**Zbtb7a – Zinc finger and BTB domain-containing protein 7A, Mus musculus**

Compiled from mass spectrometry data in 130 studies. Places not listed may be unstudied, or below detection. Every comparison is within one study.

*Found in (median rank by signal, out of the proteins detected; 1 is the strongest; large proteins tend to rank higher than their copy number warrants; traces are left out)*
- MIN6 cells [rank 200 of 8300 (1 study)]
- colon epithelium (Mus musculus with Citrobacter rodentium) [rank 1300 of 6300 (1 study)]
- mast cells [rank 1900 of 6600 (1 study)]
- colon epithelial cells [rank 2100 of 7300 (2 studies, 2000 to 2200)]
- immortalized bone marrow-derived macrophages [rank 1600 of 4300 (2 studies, 250 to 3000)]
- KP-1 cells [rank 1600 of 3600 (1 study)]
- KPK cells [rank 1800 of 3700 (1 study)]
- hepatoma cells [rank 2900 of 8600 (1 study)]
- colon (Mus musculus with Citrobacter rodentium) [rank 2200 of 4700 (1 study)]
- intestinal crypts [rank 2100 of 3800 (2 studies, 1700 to 2500)]
- E0771 cells [rank 2700 of 6000 (1 study)]
- preCFU-E bone marrow progenitors [rank 2300 of 4400 (1 study)]
- distal colon [rank 2700 of 6000 (1 study)]
- macrophages [rank 2600 of 5500 (2 studies, 2100 to 3100)]
- proximal colon [rank 2800 of 5900 (1 study)]
- cerebellum [rank 3000 of 6600 (3 studies, 2100 to 3100)]
- ileum [rank 2900 of 6100 (1 study)]
- hepatocytes [rank 2700 of 5300 (2 studies, 2300 to 3200)]
- blood myeloid cells [rank 2900 of 6000 (1 study)]
- MutuDC cells [rank 3000 of 6400 (1 study)]
- spleen [rank 3500 of 8200 (6 studies, 2000 to 5300)]
- Hoxb8-derived macrophages [rank 2800 of 5100 (2 studies, 2700 to 2900)]
- glomerulus [rank 3400 of 7400 (2 studies, 3100 to 3700)]
- Th2 cells [rank 3400 of 7200 (1 study)]
- bone marrow-derived macrophages [rank 3200 of 6300 (5 studies, 1800 to 4400)]
- small intestine [rank 3200 of 6000 (2 studies, 2800 to 3500)]
- intestinal epithelial cells [rank 3500 of 7300 (1 study)]
- intestine [rank 3600 of 7800 (2 studies, 3300 to 4000)]
- spleen B cells [rank 3200 of 5900 (2 studies, 3000 to 3400)]
- testis [rank 3600 of 7200 (1 study)]
- C2C12 cells [rank 3600 of 7200 (1 study)]
- CD4+ T cells [rank 3600 of 7100 (3 studies, 3300 to 5400)]
- T cells [rank 3500 of 6800 (2 studies, 2700 to 4300)]
- colon [rank 4000 of 8800 (3 studies, 2000 to 4700)]
- preMegE bone marrow progenitors [rank 2800 of 4200 (1 study)]
- heart [rank 3000 of 4900 (1 study)]
- activated B cells [rank 3900 of 7800 (2 studies, 3400 to 4300)]
- small cell lung cancer cells [rank 3300 of 5700 (1 study)]
- bone marrow pro/pre-B cells [rank 2900 of 4200 (1 study)]
- forearm bone [rank 3600 of 6400 (1 study)]
- embryonic fibroblasts [rank 3600 of 6400 (7 studies, 2500 to 5300)]
- forebrain excitatory neurons [rank 3100 of 4700 (1 study)]
- bone marrow inflammatory monocytes [rank 3800 of 6700 (1 study)]
- pelvis [rank 3600 of 6100 (1 study)]
- RAW264.7 cells [rank 3400 of 5300 (3 studies, 3100 to 4100)]
- mIMCD-3 cells [rank 3200 of 4700 (1 study)]
- hippocampus [rank 3900 of 6900 (4 studies, 3000 to 4800)]
- glomeruli [rank 4700 of 9700 (1 study)]
- CD8+ T cells [rank 3900 of 6900 (9 studies, middle half 3800 to 4300)]
- cytotoxic T cells [rank 3900 of 6700 (4 studies, 2800 to 4500)]
- cerebral cortex [rank 4100 of 7000 (3 studies, 3900 to 4300)]
- large intestine [rank 4200 of 7300 (1 study)]
- microglia [rank 4100 of 7000 (3 studies, 3200 to 6100)]
- lung [rank 4800 of 9700 (1 study)]
- femur [rank 3900 of 6200 (1 study)]
- paw skin [rank 4100 of 6900 (2 studies, 3800 to 4400)]
- diaphragm [rank 3900 of 6100 (1 study)]
- γδT17 cells [rank 3900 of 6100 (1 study)]
- liver [rank 4200 of 6800 (6 studies, 1600 to 5000)]
- NIH-3T3 cells [rank 4200 of 6800 (1 study)]
- AML cells [rank 3800 of 5600 (1 study)]
- B cells [rank 4200 of 6800 (2 studies, 3700 to 4800)]
- IMG microglial cells [rank 4600 of 7800 (2 studies, 4100 to 5100)]
- J774A.1 cells [rank 4000 of 5900 (1 study)]
- thymus [rank 4700 of 7900 (2 studies, 3900 to 5400)]
- peritoneal macrophages [rank 4500 of 6800 (1 study)]
- liver sinusoidal endothelial cells [rank 4400 of 6500 (1 study)]
- splenic red pulp macrophages [rank 4400 of 6400 (1 study)]
- retina [rank 4700 of 7300 (3 studies, 850 to 5300)]
- blood progenitor cells [rank 5100 of 8300 (1 study)]
- kidney [rank 4700 of 6800 (1 study)]
- striatum [rank 5000 of 7700 (2 studies, 3900 to 6100)]
- ML-1 cells [rank 4800 of 7000 (1 study)]
- pluripotent stem cells [rank 4900 of 7000 (1 study)]
- spinal cord macrophages [rank 5400 of 8400 (1 study)]
- ovary [rank 5400 of 7900 (1 study)]
- thalamus [rank 5900 of 8800 (1 study)]

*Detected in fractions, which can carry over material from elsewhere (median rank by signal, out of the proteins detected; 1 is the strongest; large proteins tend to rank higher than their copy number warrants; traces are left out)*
- C2C12 cells, nucleus [rank 1100 of 5800 (1 study)]

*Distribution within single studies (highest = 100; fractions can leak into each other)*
- microglia 100, cultured microglia 13, BV-2 cells 8
- cerebellum 100, hippocampus 54, cerebral cortex 22
- cerebellum 100, olfactory bulb 71, frontal cortex 59, hippocampus 56, down to tectum 47

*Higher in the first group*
- Compound 27 Elovl1 inhibitor (5 days) vs vehicle, in cytoplasmic fraction of bone marrow cells from INR leukemic mice co-cultured with bone marrow endothelial cells: 1.5-fold (n=3)
- wild-type C. rodentium-attached cells (6 dpi) vs uninfected, in EpCAM+ colonic epithelial cells sorted from distal colon of C57BL/6 mice: 2.2-fold (n=3)
- CRM12 C. rodentium-attached cells (6 dpi) vs uninfected, in EpCAM+ colonic epithelial cells sorted from distal colon of C57BL/6 mice: 2-fold (n=3)
- C. rodentium-attached vs non-attached cells, CRM12 infection at 6 dpi, in EpCAM+ colonic epithelial cells sorted from distal colon of C57BL/6 mice: 1.3-fold (n=3)
- valinomycin with oleic acid vs valinomycin alone, in mouse NIH-3T3 fibroblasts: quantified only in Valinomycin + oleic acid (n=3)

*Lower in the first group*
- anti-CD40 (40 h) vs naive, in B cells purified from lymph nodes of adult C57BL/6 mice: 1.5-fold (n=3)
- anti-IgM + anti-CD40 (40 h) vs naive, in B cells purified from lymph nodes of adult C57BL/6 mice: 1.5-fold (n=3)
- medium from Atg7 knockout adipocytes vs medium from wild type adipocytes, both on high-fat diet, in medium conditioned for 24 h by gonadal white adipose tissue adipocytes from high-fat-diet-fed mice: 1.6-fold (n=4)
- beta-cell Vps41 knockout vs floxed control, in pancreatic islets of female mice: 1.8-fold (n=3)
- 24 h 2D culture of primary hepatocytes vs whole liver, in primary hepatocytes isolated from liver of adult male C57BL/6NTac mice and 2D-cultured vs liver of adult male C57BL/6NTac mice: 13-fold (n=8)
- 4 weeks vs 1 week of age, in spleen of C57BL/6J mice: 1.5-fold (n=10)

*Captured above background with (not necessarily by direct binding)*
- C15-TurboID proximity labeling vs 802-TurboID control, in streptavidin pull-downs from mouse cells expressing ectromelia virus C15 protein constructs: quantified only in Turbo-C15 (n=5)
- Mta3-FLAG pull-down vs untagged control pull-down, in anti-FLAG pull-downs from nuclear extracts of mouse E14 embryonic stem cells: quantified only in Mta3 bait (n=3, technical repeats)

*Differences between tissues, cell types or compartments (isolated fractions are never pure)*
- cerebellum vs frontal cortex, in Mus musculus: 1.6-fold higher (n=8)
- kidney vs liver, ZT4, in Mus musculus nuclear extract: 1.8-fold lower (n=3)
- kidney vs liver, ZT10, in Mus musculus nuclear extract: 1.8-fold lower (n=3)

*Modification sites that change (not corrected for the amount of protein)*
- S141 phosphorylation (O88939): cisplatin (5 µM, 4 h) vs untreated, in mouse embryonic stem cells grown in SILAC medium: 2.1-fold higher (n=6)
- S141 phosphorylation (O88939): etoposide (0.5 µM, 4 h) vs untreated, in mouse embryonic stem cells grown in SILAC medium: 6.4-fold higher (n=2)
- S331 phosphorylation (O88939): 450 mOsm/l medium vs 350 mOsm/l control, both at 37 °C, in quiescent primary lung fibroblasts from mice, grown to confluence in culture: 1.4-fold higher (n=2)
- S331 phosphorylation (O88939): 32 °C vs 37 °C, both in 350 mOsm/l medium, in quiescent primary lung fibroblasts from mice, grown to confluence in culture: 1.7-fold higher (n=2)
- S335 phosphorylation (O88939): insulin (100 nM, 10 min) vs no insulin, in antimycin A-treated cells, in mouse 3T3-L1 adipocytes differentiated in culture: 4-fold lower (n=4)
- S537 phosphorylation (O88939): ruxolitinib and EPO vs EPO alone, wild-type JAK2, in mouse Ba/F3 pro-B cells expressing JAK2: quantified only in WT EPO (n=4)
- S537 phosphorylation (O88939): 32 °C vs 37 °C, both in 350 mOsm/l medium, in quiescent primary lung fibroblasts from mice, grown to confluence in culture: 1.8-fold higher (n=2)